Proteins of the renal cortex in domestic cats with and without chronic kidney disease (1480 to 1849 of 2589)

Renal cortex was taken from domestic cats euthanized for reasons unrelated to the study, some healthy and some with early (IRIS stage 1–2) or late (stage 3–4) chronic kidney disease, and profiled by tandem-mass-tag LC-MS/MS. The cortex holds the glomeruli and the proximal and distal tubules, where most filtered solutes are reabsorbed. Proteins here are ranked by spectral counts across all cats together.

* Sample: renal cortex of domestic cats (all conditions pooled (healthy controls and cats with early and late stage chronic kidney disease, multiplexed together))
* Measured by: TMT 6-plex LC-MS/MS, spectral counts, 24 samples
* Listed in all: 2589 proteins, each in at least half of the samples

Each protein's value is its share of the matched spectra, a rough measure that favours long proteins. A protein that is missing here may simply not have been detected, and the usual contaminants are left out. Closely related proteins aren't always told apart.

Protein S100 (S100A8): 0.016%; Ammonium transporter Rh type B (RHBG): 0.016%; IgH variable region (A0A291NGY3): 0.016%; MRH domain-containing protein (M6PR): 0.015%; Trans-2,3-enoyl-CoA reductase (TECR): 0.015%; Cathelicidin antimicrobial peptide C-terminal domain-containing protein (CAMP): 0.015%, detected in 23 of 24; Large ribosomal subunit protein uL15 (RPL27A): 0.015%; Cytochrome c oxidase subunit (A0ABI7WUE7): 0.015%; Eukaryotic translation initiation factor 4E (EIF4E): 0.015%; PC4 and SFRS1-interacting protein (PSIP1): 0.015%; N-acylneuraminate cytidylyltransferase (CMAS): 0.015%; Twinfilin-1 (TWF1): 0.015%; Nck-associated protein 1 (NCKAP1): 0.015%, detected in 23 of 24; Alpha-L-fucosidase (FUCA1): 0.015%; ATP-dependent 6-phosphofructokinase (PFKP): 0.015%, detected in 23 of 24; Importin subunit alpha (KPNA4): 0.015%; Lon protease homolog 2, peroxisomal (LONP2): 0.015%; Scavenger receptor class B member 2 (SCARB2): 0.015%, detected in 22 of 24; UBC core domain-containing protein (LOC123385946): 0.015%; 60S ribosomal protein L27 (RPL27): 0.015%; Histone H1.0 (H1-0): 0.015%; Cathepsin S (CTSS): 0.015%; ATP-dependent (S)-NAD(P)H-hydrate dehydratase (CARKD): 0.015%, detected in 23 of 24; Small nuclear ribonucleoprotein Sm D3 (SNRPD3): 0.015%; NHERF family PDZ scaffold protein 2 (NHERF2): 0.015%.
Ubiquitin recognition factor in ER associated degradation 1 (UFD1): 0.015%; Cadherin domain-containing protein (CDHR2): 0.015%, detected in 22 of 24; peptidylprolyl isomerase (A0ABI8AG21): 0.015%, detected in 23 of 24; RAB2A, member RAS oncogene family (ATP5MC3): 0.015%; NEDD8-activating enzyme E1 catalytic subunit (UBA3): 0.015%, detected in 22 of 24; BUB3 mitotic checkpoint protein (BUB3): 0.015%, detected in 23 of 24; NADH dehydrogenase [ubiquinone] 1 alpha subcomplex subunit 8 (NDUFA8): 0.015%, detected in 23 of 24; Allograft inflammatory factor 1 like (AIF1L): 0.015%; PCI domain-containing protein (COPS7A): 0.015%; Hepatocyte growth factor-regulated tyrosine kinase substrate (HGS): 0.015%; S100A12 (E3UTY8): 0.015%; 60S ribosomal protein L13 (A0ABI7VQX8): 0.015%; RanBD1 domain-containing protein (RANBP1): 0.015%; Acyl-coenzyme A diphosphatase NUDT19 (NUDT19): 0.015%; Ig-like domain-containing protein (A0ABI7XRD6): 0.015%; Collagen IV NC1 domain-containing protein (COL4A2): 0.015%, detected in 23 of 24; Protein PALS1 (PALS1): 0.015%, detected in 23 of 24; Small ribosomal subunit protein eS28 (RND2): 0.015%; Ig kappa chain (A0A291NH05): 0.015%, detected in 23 of 24; ER membrane protein complex subunit 2 (EMC2): 0.015%, detected in 23 of 24; EF-hand domain-containing protein (RCN2): 0.015%, detected in 22 of 24; Rho-associated protein kinase 2 (ROCK2): 0.015%, detected in 21 of 24; Platelet-derived growth factor receptor beta (PDGFRB): 0.015%; Lysosome-associated membrane glycoprotein 1 (LAMP1): 0.015%; NADH dehydrogenase [ubiquinone] 1 alpha subcomplex subunit 13 (NDUFA13): 0.015%, detected in 23 of 24.
Elongin-C (TCEB1): 0.015%; PDZ GRASP-type domain-containing protein (GORASP2): 0.015%; Integrin subunit alpha 6 (ITGA6): 0.015%; Large ribosomal subunit protein uL6 (RPL9): 0.015%; Beta-arrestin-1 (ARRB1): 0.015%; ARF like GTPase 3 (ARL3): 0.014%, detected in 23 of 24; Malic enzyme (ME1): 0.014%, detected in 23 of 24; Pyrroline-5-carboxylate reductase (PYCR3): 0.014%; V-type proton ATPase subunit D (A0ABI8AAC6): 0.014%, detected in 23 of 24; Short chain dehydrogenase/reductase family 39U member 1 (SDR39U1): 0.014%; FACT complex subunit SSRP1 (TNKS1BP1): 0.014%, detected in 23 of 24; DNA/pantothenate metabolism flavoprotein C-terminal domain-containing protein (PPCS): 0.014%; H3 clustered histone 10 (LOC101094758): 0.014%; Signal recognition particle subunit SRP68 (SRP68): 0.014%; Coatomer subunit zeta (COPZ1): 0.014%, detected in 23 of 24; Membrane-associated progesterone receptor component 1 (PGRMC1): 0.014%; FXYD domain-containing ion transport regulator (A0ABI8A4G8): 0.014%; Complement component C6 (C6): 0.014%, detected in 23 of 24; Lymphocyte specific protein 1 (LSP1): 0.014%; Protein arginine N-methyltransferase 5 (PRMT5): 0.014%, detected in 23 of 24; ADF-H domain-containing protein (CFL2): 0.014%; Immunoglobulin lambda variable 3-22 (A0ABI7XRC6): 0.014%, detected in 21 of 24; Coiled-coil domain-containing protein 22 (CCDC22): 0.014%, detected in 22 of 24; Major facilitator superfamily (MFS) profile domain-containing protein (SLC37A4): 0.014%; GMP synthase (glutamine-hydrolyzing) (GMPS): 0.014%.
Pro-interleukin-16 (IL16): 0.014%; Sushi domain-containing protein (LOC102899273): 0.014%, detected in 23 of 24; EF-hand domain-containing protein (NUCB2): 0.014%, detected in 23 of 24; TAR DNA-binding protein 43 (TARDBP): 0.014%; NADH dehydrogenase [ubiquinone] 1 subunit C2 (A0ABI8AGC1): 0.014%; Golgi phosphoprotein 3 (GOLPH3L): 0.014%; Glycylpeptide N-tetradecanoyltransferase (NMT1): 0.014%, detected in 23 of 24; Ig-like domain-containing protein (AZGP1): 0.014%; Protein phosphatase 3 regulatory subunit B, alpha (PPP3R1): 0.014%, detected in 23 of 24; Ribosomal protein S6 kinase (EIF1AX): 0.014%; Protein kinase C (PRKCA): 0.014%; Cadherin-13 (CDH13): 0.014%, detected in 22 of 24; Poly [ADP-ribose] polymerase (PARP1): 0.014%, detected in 22 of 24; AH domain-containing protein (ARFIP1): 0.014%; phosphoribosylformylglycinamidine synthase (PFAS): 0.014%; Glutathione-disulfide reductase (A0ABI7YTM7): 0.014%, detected in 22 of 24; PB1 domain-containing protein (TFG): 0.014%, detected in 23 of 24; Clathrin light chain (CLTB): 0.014%, detected in 23 of 24; AP2-associated protein kinase 1 (AAK1): 0.014%; Sushi domain-containing protein (A0ABI7ZLC8): 0.014%, detected in 22 of 24; PX domain-containing protein (HS1BP3): 0.014%, detected in 22 of 24; Tubulin-specific chaperone D (TBCD): 0.014%, detected in 21 of 24; Ig-like domain-containing protein (NPTN): 0.014%, detected in 23 of 24; Family with sequence similarity 107 member B (FAM107B): 0.014%, detected in 23 of 24; Acyltransferase (MOGAT3): 0.014%.
WAP four-disulfide core domain protein 2 (WFDC2): 0.014%; PDZ domain-containing protein (HTRA2): 0.014%; S100/CaBP-9k-type calcium binding subdomain domain-containing protein (FKBP1B): 0.014%; Programmed cell death protein 10 dimerisation domain-containing protein (PDCD10): 0.014%, detected in 23 of 24; Caspase recruitment domain-containing protein (MAVS): 0.014%, detected in 23 of 24; MHC class II antigen alpha chain (Feca-DRA): 0.014%, detected in 23 of 24; phytanoyl-CoA dioxygenase (PHYH): 0.014%; Leucine zipper transcription factor-like protein 1 (LZTFL1): 0.014%, detected in 23 of 24; Ubiquitin carboxyl-terminal hydrolase 47 (USP47): 0.014%, detected in 22 of 24; KRAS proto-oncogene, GTPase (KRAS): 0.014%, detected in 23 of 24; MACPF domain-containing protein (C8A): 0.014%, detected in 23 of 24; Developmentally regulated GTP binding protein 1 (DRG1): 0.014%, detected in 22 of 24; ADP-ribosylation factor 6 (ARF6): 0.014%, detected in 23 of 24; Growth factor receptor bound protein 2 (GRB2): 0.014%; Major facilitator superfamily (MFS) profile domain-containing protein (SLC22A13): 0.014%; Probable imidazolonepropionase (AMDHD1): 0.014%, detected in 23 of 24; Adaptin ear-binding coat-associated protein 1 (NECAP1): 0.014%; Complex I assembly factor TIMMDC1, mitochondrial (A0ABI7Y7D1): 0.013%; small monomeric GTPase (RAB8A): 0.013%; Signal transducer and activator of transcription (STAT5B): 0.013%, detected in 22 of 24; Methionine--tRNA ligase, cytoplasmic (MARS1): 0.013%; Adipogenesis regulatory factor (ADIRF): 0.013%; UBR-type domain-containing protein (UBR4): 0.013%, detected in 21 of 24; Histone deacetylase domain-containing protein (HDAC6): 0.013%; PPM-type phosphatase domain-containing protein (PPM1K): 0.013%, detected in 21 of 24.
Paraspeckle component 1 (PSPC1): 0.013%, detected in 22 of 24; Exonuclease domain-containing protein (REXO2): 0.013%; Large ribosomal subunit protein eL20 (A0ABI8AT15): 0.013%, detected in 23 of 24; Mitochondrial import inner membrane translocase subunit (TIMM10): 0.013%; CD166 antigen (ALCAM): 0.013%; Histone deacetylase 2 (HDAC2): 0.013%; Phosphatidylinositol-3-phosphatase SAC1 (SACM1L): 0.013%, detected in 23 of 24; Ubiquitin-like protein ISG15 (ISG15): 0.013%, detected in 21 of 24; Galactokinase 2 (GALK2): 0.013%, detected in 20 of 24; Costars family protein ABRACL (ABRACL): 0.013%; SGT1 homolog, MIS12 kinetochore complex assembly cochaperone (SUGT1): 0.013%, detected in 22 of 24; peptidylprolyl isomerase (FKBP8): 0.013%, detected in 22 of 24; Tetraspanin (CD81): 0.013%; Pyridoxal-dependent decarboxylase domain-containing protein 1 (PDXDC1): 0.013%, detected in 23 of 24; C-terminal binding protein 1 (CTBP1): 0.013%; NAD-capped RNA hydrolase NUDT12 (NUDT12): 0.013%, detected in 23 of 24; Saposin B-type domain-containing protein (S100A3): 0.013%; Armadillo repeat-containing domain-containing protein (LYPLA2): 0.013%; Transmembrane protein 109 (TMEM109): 0.013%; Cytosol aminopeptidase domain-containing protein (A0ABI7WM92): 0.013%, detected in 22 of 24; Dolichyl-diphosphooligosaccharide--protein glycosyltransferase subunit DAD1 (DAD1): 0.013%; IgG lambda chain constant region (A0A291NH70): 0.013%; Fatty acid-binding protein, liver (FABP1): 0.013%, detected in 23 of 24; LRRCT domain-containing protein (LRG1): 0.013%, detected in 23 of 24; Proline dehydrogenase (PRODH2): 0.013%, detected in 20 of 24.
PH domain-containing protein (FERMT3): 0.013%, detected in 23 of 24; Melanoma cell adhesion molecule (MCAM): 0.013%, detected in 23 of 24; Band 7 domain-containing protein (STOML2): 0.013%; Ankyrin 2 (ANK2): 0.013%, detected in 20 of 24; Probable ATP-dependent RNA helicase DDX46 (DDX46): 0.013%, detected in 21 of 24; Signal peptidase complex subunit 2 (SPCS2): 0.013%; Eukaryotic translation initiation factor 3 subunit E (EIF3E): 0.013%, detected in 21 of 24; EF-hand domain-containing protein (CHP1): 0.013%, detected in 22 of 24; Enoyl reductase (ER) domain-containing protein (ZADH2): 0.013%, detected in 23 of 24; SUN domain-containing protein (SUN2): 0.013%, detected in 19 of 24; Isochorismatase domain containing 2 (A0ABI7ZZQ4): 0.013%; small monomeric GTPase (RAB9A): 0.013%; Acireductone dioxygenase (ADI1): 0.013%; Nucleosome assembly protein 1 like 4 (NAP1L4): 0.013%; Sperm associated antigen 9 (SPAG9): 0.013%, detected in 23 of 24; PKD domain-containing protein (GPNMB): 0.013%; UPAR/Ly6 domain-containing protein (LOC102899673): 0.013%, detected in 23 of 24; ATP synthase complex subunit 8 (ATPase8): 0.013%; mannose-1-phosphate guanylyltransferase (GMPPB): 0.013%; 40S ribosomal protein S26 (RPS26): 0.013%; CD9 antigen (CD9): 0.013%; YKT6 v-SNARE homolog (YKT6): 0.013%, detected in 23 of 24; Mitochondrial pyruvate carrier (MPC2): 0.013%; RRM domain-containing protein (ALYREF): 0.013%, detected in 23 of 24; RB binding protein 9, serine hydrolase (RBBP9): 0.013%.
Ig-like domain-containing protein (A0ABI7X151): 0.013%, detected in 23 of 24; Histone H4 (A0ABI7YUK7): 0.013%; Metallothionein (A0ABI7W1D8): 0.013%; peptidyl-tRNA hydrolase (PTRH2): 0.013%, detected in 23 of 24; Flavin-containing monooxygenase 5 (FMO5): 0.013%, detected in 21 of 24; NIF system FeS cluster assembly NifU N-terminal domain-containing protein (ISCU): 0.012%; Golgi SNAP receptor complex member 2 (GOSR2): 0.012%, detected in 23 of 24; small monomeric GTPase (SAR1A): 0.012%; Thy-1 membrane glycoprotein (THY1): 0.012%; Histone-binding protein RBBP4-like N-terminal domain-containing protein (RBBP7): 0.012%, detected in 23 of 24; CD34 molecule (CD34): 0.012%; Mago homolog, exon junction complex subunit (MAGOH): 0.012%, detected in 23 of 24; Vacuolar-sorting protein SNF8 (SNF8): 0.012%; Protein S100-A10 (A0ABI7ZF33): 0.012%; Chaperone DnaJ C-terminal domain-containing protein (EIF4H): 0.012%, detected in 23 of 24; Glutaredoxin 5 (GLRX5): 0.012%; NADP-dependent oxidoreductase domain-containing protein (A0ABI7XRY6): 0.012%, detected in 21 of 24; SH3 domain-containing protein (EPS8): 0.012%, detected in 23 of 24; Glycosyl hydrolase family 13 catalytic domain-containing protein (SLC3A2): 0.012%; NADH dehydrogenase [ubiquinone] 1 beta subcomplex subunit 11, mitochondrial (NDUFB11): 0.012%; SH3 domain binding glutamate rich protein like 2 (SH3BGRL2): 0.012%; Calcium-transporting ATPase (ATP2B4): 0.012%; UBX domain-containing protein (FAF2): 0.012%, detected in 21 of 24; J domain-containing protein (DNAJC8): 0.012%; Obg-like ATPase 1 (OLA1): 0.012%, detected in 23 of 24.
Guanine nucleotide-binding protein G(o) subunit alpha (GNAO1): 0.012%, detected in 23 of 24; ATP synthase F(0) complex subunit e, mitochondrial (A0ABI7VV31): 0.012%; V-type proton ATPase subunit a (ATP6V0A4): 0.012%; Apolipoprotein C-I (APOC1): 0.012%; peptidyl-tRNA hydrolase (PTRHD1): 0.012%; Non-canonical purine NTP phosphatase/PRRC1 domain-containing protein (PRRC1): 0.012%; Large ribosomal subunit protein eL14 (A0ABI7WMV8): 0.012%; Methyltransferase-like 26 (METTL26): 0.012%, detected in 22 of 24; MIT domain-containing protein (SPART): 0.012%; Actin related protein 10 (ACTR10): 0.012%, detected in 21 of 24; Serine protease inhibitor Kazal-type 1 (SPINK1): 0.012%, detected in 23 of 24; 60S ribosomal protein L32 (RPL32): 0.012%; HMG box domain-containing protein (HMGB3): 0.012%, detected in 23 of 24; WH2 domain-containing protein (A0ABI7XFK7): 0.012%, detected in 23 of 24; Protein transport protein SEC23 (SEC23A): 0.012%, detected in 20 of 24; V-SNARE coiled-coil homology domain-containing protein (VAMP2): 0.012%; Superkiller complex protein 8 (WDR61): 0.012%; MICOS complex subunit (APOO): 0.012%; guanylate kinase (GUK1): 0.012%, detected in 23 of 24; RAB11B, member RAS oncogene family (A0ABI7ZKH2): 0.012%, detected in 23 of 24; Actin related protein 1B (ACTR1B): 0.012%; Aldehyde dehydrogenase domain-containing protein (ALDH1A3): 0.012%; Ragulator complex protein LAMTOR5 (LAMTOR5): 0.012%, detected in 23 of 24; Glycogen debranching enzyme (AGL): 0.012%, detected in 23 of 24; Solute carrier family 5 member 9 (SLC5A9): 0.012%.
Uncharacterized protein (A0ABI8ALF3): 0.012%; cysteine desulfurase (NFS1): 0.012%, detected in 22 of 24; RRM domain-containing protein (HNRNPH2): 0.012%, detected in 23 of 24; EGF-like domain-containing protein (EFEMP2): 0.012%, detected in 21 of 24; HP domain-containing protein (DMTN): 0.012%, detected in 23 of 24; Eukaryotic translation initiation factor 5B (EIF5B): 0.012%, detected in 22 of 24; NAD(P)H-hydrate epimerase (NAXE): 0.012%; 40S ribosomal protein S27 (RPS27L): 0.012%; Secretory carrier-associated membrane protein (SCAMP2): 0.012%; G-protein coupled receptors family 2 profile 1 domain-containing protein (GRN): 0.012%; UDP-N-acetylglucosamine pyrophosphorylase 1 like 1 (UAP1L1): 0.012%, detected in 22 of 24; Pro-apoptotic WT1 regulator (PAWR): 0.012%, detected in 22 of 24; nucleoside-diphosphate kinase (A0ABI7WED9): 0.012%; Vesicle-associated membrane protein 7 (VAMP7): 0.012%, detected in 23 of 24; Caseinolytic mitochondrial matrix peptidase chaperone subunit B (CLPB): 0.012%; Cell adhesion molecule 1 (CADM1): 0.012%; Dynactin subunit 4 (DCTN4): 0.012%, detected in 23 of 24; Serpin domain-containing protein (SERPINB9): 0.012%, detected in 20 of 24; Malonyl-CoA:ACP transacylase (MAT) domain-containing protein (MCAT): 0.012%, detected in 19 of 24; Eukaryotic translation initiation factor 3 subunit D (EIF3D): 0.012%; SH3 domain-containing protein (HCLS1): 0.012%, detected in 19 of 24; 5'-nucleotidase domain containing 1 (NT5DC1): 0.012%, detected in 21 of 24; Microtubule associated protein 1S (MAP1S): 0.012%, detected in 18 of 24; Ribosomal protein L19 (RPL19): 0.012%; Methyl-CpG-binding protein 2 (MECP2): 0.012%, detected in 22 of 24.
Spectrin alpha, erythrocytic 1 (SPTA1): 0.012%, detected in 14 of 24; 14-3-3 domain-containing protein (YWHAH): 0.012%; Extracellular matrix protein 1 (ECM1): 0.012%, detected in 23 of 24; Glycerol-3-phosphate dehydrogenase, mitochondrial (GPD2): 0.012%, detected in 21 of 24; Phospholipase B-like (PLBD1): 0.012%; Endophilin-B1 (SH3GLB1): 0.012%; Exocyst complex component 7 (EXOC7): 0.012%, detected in 23 of 24; AP-3 complex subunit mu-1 (AP3M1): 0.012%; Rhodanese domain-containing protein (TSTD1): 0.012%; GTPase activating protein and VPS9 domains 1 (GAPVD1): 0.012%, detected in 22 of 24; FAD synthase (FLAD1): 0.012%, detected in 23 of 24; Large neutral amino acids transporter small subunit 2 (SLC7A8): 0.012%; LRR binding FLII interacting protein 1 (LRRFIP1): 0.011%, detected in 19 of 24; Hyaluronan mediated motility receptor (HMMR): 0.011%; Carbohydrate kinase FGGY N-terminal domain-containing protein (A0ABI7ZVS4): 0.011%, detected in 21 of 24; RNA helicase (DDX19A): 0.011%; Ras homolog family member B (RHOB): 0.011%; Large ribosomal subunit protein mL37 (MRPL37): 0.011%, detected in 23 of 24; Transmembrane protein 65 (TMEM65): 0.011%; Sidoreflexin (SFXN5): 0.011%; GOLD domain-containing protein (TMED2): 0.011%, detected in 19 of 24; DDRGK domain-containing protein 1 (DDRGK1): 0.011%; Sorting nexin-17 (SNX17): 0.011%, detected in 22 of 24; RRM domain-containing protein (HNRNPDL): 0.011%, detected in 22 of 24; BTB domain-containing protein (IVNS1ABP): 0.011%, detected in 22 of 24.
Mannose receptor C type 2 (MRC2): 0.011%, detected in 23 of 24; Cathepsin L1 (LOC101086605): 0.011%; Trafficking protein particle complex subunit (TRAPPC3): 0.011%; Reticulon (RTN3): 0.011%; SEH1 like nucleoporin (SEH1L): 0.011%, detected in 20 of 24; Serine/threonine-protein phosphatase 2A 55 kDa regulatory subunit B (PPP2R2D): 0.011%, detected in 23 of 24; Large proline-rich protein BAG6 (BAG6): 0.011%, detected in 19 of 24; Caveolin-1 (CAV1): 0.011%; Tubulin beta chain (TUBB2B): 0.011%; COMM domain containing 8 (COMMD8): 0.011%; ATP-dependent RNA helicase SUPV3L1, mitochondrial (SUPV3L1): 0.011%; NADH dehydrogenase [ubiquinone] iron-sulfur protein 5 (NDUFS5): 0.011%; VPS35 endosomal protein-sorting factor-like (VPS35L): 0.011%, detected in 19 of 24; 26S proteasome non-ATPase regulatory subunit 8 (PSMD8): 0.011%, detected in 23 of 24; MAC-inhibitory protein (A0ABI7Z4G5): 0.011%, detected in 23 of 24; Osteoclast stimulating factor 1 (OSTF1): 0.011%, detected in 23 of 24; Large ribosomal subunit protein uL2 (A0ABI7VUD8): 0.011%, detected in 23 of 24; Farnesyl pyrophosphate synthase (FDPS): 0.011%, detected in 22 of 24; Transmembrane 9 superfamily member (TM9SF4): 0.011%, detected in 22 of 24; NFU1 iron-sulfur cluster scaffold (NFU1): 0.011%, detected in 23 of 24; Raftlin, lipid raft linker 1 (RFTN1): 0.011%; Phytanoyl-CoA dioxygenase domain-containing protein 1 (PHYHD1): 0.011%, detected in 23 of 24; Zinc finger CCCH domain-containing protein 15 (ZC3H15): 0.011%, detected in 23 of 24; DDAH family member 2, ADMA-independent (DDAH2): 0.011%, detected in 23 of 24; Proteasome subunit beta (PSMB2): 0.011%, detected in 23 of 24.
von Willebrand factor A domain containing 5A (VWA5A): 0.011%, detected in 23 of 24; t-SNARE coiled-coil homology domain-containing protein (STX3): 0.011%; Protein canopy homolog 3 (CNPY3): 0.011%, detected in 23 of 24; proteasome endopeptidase complex (PSMB6): 0.011%, detected in 22 of 24; N-acetyl-D-glucosamine kinase (NAGK): 0.011%, detected in 22 of 24; Glycine N-methyltransferase (GNMT): 0.011%, detected in 21 of 24; Protein farnesyltransferase/geranylgeranyltransferase type-1 subunit alpha (FNTA): 0.011%, detected in 19 of 24; Neurocalcin-delta (NCALD): 0.011%; IgG lambda chain constant region (A0A291NH33): 0.011%; Rab-GAP TBC domain-containing protein (TBC1D13): 0.011%, detected in 22 of 24; VPS26 endosomal protein sorting factor C (VPS26C): 0.01%, detected in 22 of 24; Mitochondrial fission factor (MFF): 0.01%, detected in 22 of 24; TOG domain-containing protein (CKAP5): 0.01%, detected in 19 of 24; GDP-mannose pyrophosphorylase A (GMPPA): 0.01%, detected in 23 of 24; Small ubiquitin like modifier 2 (SUMO2): 0.01%, detected in 22 of 24; Histone H2A (H2AC21): 0.01%, detected in 23 of 24; Cystatin E/M (CST6): 0.01%, detected in 23 of 24; NAC-A/B domain-containing protein (NACA): 0.01%; AP-3 complex subunit delta domain-containing protein (AP3D1): 0.01%, detected in 19 of 24; CENP-V/GFA domain-containing protein (A0ABI7ZC45): 0.01%, detected in 21 of 24; Dihydroorotate dehydrogenase (quinone), mitochondrial (DHODH): 0.01%, detected in 22 of 24; Rho guanine nucleotide exchange factor 7 (ARHGEF7): 0.01%, detected in 23 of 24; LIM domain 7 (LMO7): 0.01%, detected in 21 of 24; Myosin tail domain-containing protein (CGNL1): 0.01%, detected in 21 of 24; Enoyl reductase (ER) domain-containing protein (TP53I3): 0.01%.
Cytochrome P450 1A1 (CYP1A1): 0.01%, detected in 14 of 24; vesicle-fusing ATPase (A0ABI7WDE1): 0.01%, detected in 22 of 24; WASH complex subunit 4 (WASHC4): 0.01%, detected in 23 of 24; Mitochondrial import inner membrane translocase subunit TIM14 (DNAJC19): 0.01%; AE binding protein 1 (AEBP1): 0.01%, detected in 22 of 24; EMAP like 4 (EML4): 0.01%, detected in 22 of 24; protein-serine/threonine phosphatase (PPM1G): 0.01%, detected in 22 of 24; CHCH domain-containing protein (CHCHD2): 0.01%; Ubiquitin-like-conjugating enzyme ATG3 (ATG3): 0.01%; Mannosidase alpha class 2C member 1 (MAN2C1): 0.01%, detected in 23 of 24; Methylosome protein WDR77 (WDR77): 0.01%, detected in 20 of 24; Mitochondrial carrier 1 (MTCH1): 0.01%; Nuclear factor NF-kappa-B p105 subunit (NFKB1): 0.01%, detected in 22 of 24; Brain abundant membrane attached signal protein 1 (BASP1): 0.01%; Methyltransferase domain-containing protein (A0ABI7XY32): 0.01%, detected in 22 of 24; BHLH domain-containing protein (COASY): 0.01%, detected in 23 of 24; Coatomer subunit gamma (COPG2): 0.01%, detected in 21 of 24; CHCH domain-containing protein (CHCHD4): 0.01%; Ubiquitin conjugating enzyme E2 D2 (UBE2D2): 0.01%; protein disulfide-isomerase (CRELD1): 0.01%, detected in 22 of 24; PAT complex subunit CCDC47 (CCDC47): 0.0099%, detected in 20 of 24; Serine/arginine-rich splicing factor 2 (SRSF2): 0.0099%, detected in 22 of 24; mitogen-activated protein kinase kinase (MAP2K4): 0.0099%, detected in 22 of 24; Adenylosuccinate lyase (ADSL): 0.0099%, detected in 22 of 24; RAB11 family interacting protein 5 (RAB11FIP5): 0.0099%, detected in 23 of 24.
Aldehyde dehydrogenase domain-containing protein (ALDH1A1): 0.0098%, detected in 21 of 24; renin (REN): 0.0098%, detected in 20 of 24; Microtubule actin crosslinking factor 1 (MACF1): 0.0098%, detected in 20 of 24; Large ribosomal subunit protein uL1m (MRPL1): 0.0098%; Estradiol 17-beta-dehydrogenase 11 (HSD17B11): 0.0098%, detected in 20 of 24; J domain-containing protein (DNAJC13): 0.0098%, detected in 19 of 24; RNA helicase (DDX42): 0.0098%, detected in 22 of 24; Myosin VIIB (MYO7B): 0.0098%, detected in 15 of 24; RAB11 family interacting protein 1 (RAB11FIP1): 0.0098%, detected in 22 of 24; Interferon-induced GTP-binding protein Mx1 (MX1): 0.0098%, detected in 18 of 24; Ras-related protein Rap-2 (RAP2B): 0.0098%, detected in 20 of 24; Choline transporter-like protein (SLC44A2): 0.0098%, detected in 20 of 24; ADP ribosylation factor guanine nucleotide exchange factor 1 (ARFGEF1): 0.0098%, detected in 22 of 24; Programmed cell death protein 4 (PDCD4): 0.0097%, detected in 20 of 24; Coiled-coil domain containing 6 (CCDC6): 0.0097%, detected in 22 of 24; Receptor expression-enhancing protein 6 (A0ABI8A508): 0.0097%; AB hydrolase-1 domain-containing protein (SERHL2): 0.0097%, detected in 23 of 24; Endophilin-A2 (SH3GL1): 0.0097%, detected in 22 of 24; N-acetylgalactosamine-6-sulfatase (GALNS): 0.0097%, detected in 23 of 24; Importin subunit alpha (KPNA5): 0.0097%, detected in 23 of 24.